Title: Rattus norvegicus Ppid, Peptidyl-prolyl cis-trans isomerase D

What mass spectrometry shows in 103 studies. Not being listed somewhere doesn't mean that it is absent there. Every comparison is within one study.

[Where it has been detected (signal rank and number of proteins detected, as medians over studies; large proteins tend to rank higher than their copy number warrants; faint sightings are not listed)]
• heart primordium: no. 120 of 7200 (1 study)
• primitive heart tube: no. 180 of 7100 (1 study)
• lateral septum: no. 200 of 3800 (1 study)
• neurointermediate lobe of pituitary: no. 290 of 7400 (2 studies, 230 to 360)
• cortical neurons: no. 280 of 3300 (2 studies, 220 to 340)
• frontal cortex: no. 390 of 5800 (2 studies, 210 to 570)
• RCS cells: no. 320 of 3400 (1 study)
• spermatids: no. 360 of 4200 (1 study)
• medial prefrontal cortex: no. 370 of 4500 (1 study)
• spermatocytes: no. 370 of 4300 (1 study)
• medial amygdala: no. 410 of 4500 (1 study)
• INS-1 832/13 cells: no. 350 of 3200 (1 study)
• spinal dorsal horn: no. 260 of 1700 (1 study)
• NR8383 cells: no. 520 of 6000 (1 study)
• hippocampus: no. 450 of 4200 (10 studies, middle half 320 to 500)
• cardiomyocytes: no. 490 of 3500 (4 studies, 410 to 790)
• nucleus accumbens: no. 660 of 5900 (2 studies, 280 to 1000)
• INS-1 cells: no. 610 of 5000 (1 study)
• ependymal cells: no. 290 of 1100 (1 study)
• INS-1E cells: no. 700 of 6300 (2 studies, 600 to 800)
• Sertoli cells: no. 600 of 4400 (1 study)
• oligodendrocyte precursor cells: no. 530 of 3400 (1 study)
• brain: no. 520 of 3200 (9 studies, middle half 460 to 630)
• thymus: no. 570 of 3800 (1 study)
• spleen: no. 480 of 2600 (1 study)
• cultured neuronal cells: no. 740 of 6300 (1 study)
• neocortex: no. 540 of 3300 (1 study)
• right atrium: no. 760 of 5700 (1 study)
• ovary: no. 510 of 2400 (1 study)
• visual cortex: no. 460 of 1900 (1 study)
• cerebral cortex: no. 670 of 3900 (1 study)
• trigeminal ganglion: no. 790 of 4800 (1 study)
• left atrium: no. 860 of 5600 (1 study)
• heart left ventricle: no. 680 of 3300 (4 studies, 500 to 1300)
• astrocytes: no. 570 of 2200 (2 studies, 500 to 630)
• spinal cord: no. 930 of 5500 (4 studies, 560 to 1300)
• bronchoalveolar lavage fluid: no. 440 of 1100 (1 study)
• liver: no. 760 of 3300 (12 studies, middle half 610 to 910)
• right ventricle: no. 970 of 5300 (1 study)
• left ventricle: no. 980 of 5400 (1 study)
• testis: no. 730 of 3000 (4 studies, 640 to 850)
• heart: no. 850 of 4000 (11 studies, middle half 670 to 1200)
• lung: no. 970 of 5100 (3 studies, 670 to 990)
• skin: no. 380 of 780 (1 study)
• cerebellum molecular layer: no. 1100 of 5100 (1 study)
• cardiomyocyte-neuron co-culture: no. 780 of 2500 (1 study)
• kidney: no. 1000 of 4000 (6 studies, 820 to 1800)
• cardiac fibroblasts: no. 860 of 2800 (1 study)
• cerebellar white matter: no. 1200 of 4900 (1 study)
• muscle: no. 650 of 1400 (1 study)
• C6 cells: no. 480 of 770 (1 study)
• PC12 cells: no. 1100 of 3600 (3 studies, 240 to 1500)
• skeletal muscle: no. 980 of 2600 (2 studies, 620 to 1300)
• bone marrow mesenchymal stromal cells: no. 1800 of 7300 (1 study)
• primary hepatocytes: no. 960 of 2200 (1 study)
• plantaris muscle: no. 710 of 1100 (1 study)
• heart ventricle: no. 980 of 2100 (1 study)
• colon: no. 980 of 1800 (1 study)
• submandibular gland: no. 1600 of 4700 (1 study)
• prostate: no. 1600 of 3900 (1 study)
• glomerulus: no. 2100 of 6200 (1 study)
• atrial cardiomyocytes: no. 1800 of 4400 (1 study)
• cochlea: no. 1200 of 2000 (1 study)
• kidney tubules: no. 2200 of 5900 (1 study)

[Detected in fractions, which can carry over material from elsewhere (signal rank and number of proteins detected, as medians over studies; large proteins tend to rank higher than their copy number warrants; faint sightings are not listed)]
• INS-1E cells, cytoplasm: no. 240 of 6800 (1 study)
• frontal cortex, synaptosomes: no. 310 of 6700 (1 study)
• PC12 cells, culture medium: no. 280 of 1900 (1 study)
• prefrontal cortex, cytosol: no. 230 of 1200 (2 studies, 220 to 230)
• cultured neuronal cells, culture medium: no. 380 of 2900 (1 study)
• hippocampus, synaptoneurosomes: no. 450 of 3800 (1 study)
• hippocampus, synaptosomes: no. 520 of 1800 (1 study)
• cultured neurons, membranes: no. 650 of 2300 (1 study)

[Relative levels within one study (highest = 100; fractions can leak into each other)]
• brain 100, spleen 63, testis 54, liver 48, down to heart 31
• testis 100, lung 81, kidney 68, skeletal muscle 50
• brain 100, testis 60, liver 43, kidney 38
• tumor cell spheroids 100, angiotumoroids 66, microvascular fragment spheroids 40
• fractions of INS-1E cells: cytoplasm 100, whole 28, membranes 1, nucleus 1

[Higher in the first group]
• angiotumoroids of primary rat breast tumor cells co-cultured with adipose-derived microvascular fragments in low-attachment culture vs spheroids of rat adipose-derived microvascular fragments grown in low-attachment culture; angiotumoroid (tumor cells plus microvascular fragments) vs microvascular fragment spheroid: 1.7× (n=4)
• membrane-enriched fraction of rat L6 myoblast cell line differentiated into myotubes; 7-day myotubes vs undifferentiated myoblasts: 1.8× (n=3)

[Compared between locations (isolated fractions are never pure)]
• Rattus norvegicus; brain vs liver: 2.1× higher (n=3)
• Rattus norvegicus INS-1E cells; cytoplasm vs total lysate: 2.6× higher (n=3)
• Rattus norvegicus INS-1E cells; membrane fraction vs total lysate: 41× lower (n=3)
• Rattus norvegicus INS-1E cells; nucleus vs total lysate: 45× lower (n=3)
• Rattus norvegicus; liver vs brain: 2.2× lower (n=8, technical repeats)
• Rattus norvegicus; testis vs kidney: 1.5× higher (n=4)